**Pseudomonas putida rpsE Small ribosomal subunit protein uS5**

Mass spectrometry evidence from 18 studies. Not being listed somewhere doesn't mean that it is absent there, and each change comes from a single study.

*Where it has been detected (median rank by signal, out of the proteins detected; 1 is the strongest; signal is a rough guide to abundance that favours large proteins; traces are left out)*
cultured cells  rank 71 of 2000 (17 studies, middle half 49 to 99)

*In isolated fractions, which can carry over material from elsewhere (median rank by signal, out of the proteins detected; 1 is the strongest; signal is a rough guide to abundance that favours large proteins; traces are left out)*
cultured cells, membranes  rank 130 of 2400 (1 study)

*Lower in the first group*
Pseudomonas putida KT2440 isoprenol-producing CRISPRi strains; CRISPRi of PP_0812, PP_0815 vs control strain: 1.7× (n=3)
Pseudomonas putida KT2440 isoprenol-producing CRISPRi strains; CRISPRi of PP_0813, PP_0814 vs control strain: 1.5× (n=3)
Pseudomonas putida KT2440 CRISPRi strains engineered for isoprenol production; CRISPRi PP_0368+PP_0751+PP_0812+PP_0815 vs control strain: 1.6× (n=3)
Pseudomonas putida KT2440 CRISPRi strains engineered for isoprenol production; CRISPRi PP_0368+PP_0751+PP_0812 vs control strain: 1.5× (n=3)
Pseudomonas putida KT2440 CRISPRi strains engineered for isoprenol production; CRISPRi PP_0368+PP_0812+PP_0813+PP_0815 vs control strain: 1.6× (n=3)
Pseudomonas putida KT2440 CRISPRi strains engineered for isoprenol production; CRISPRi PP_0368+PP_0812+PP_0814 vs control strain: 1.5× (n=3); this study has 4 more such comparisons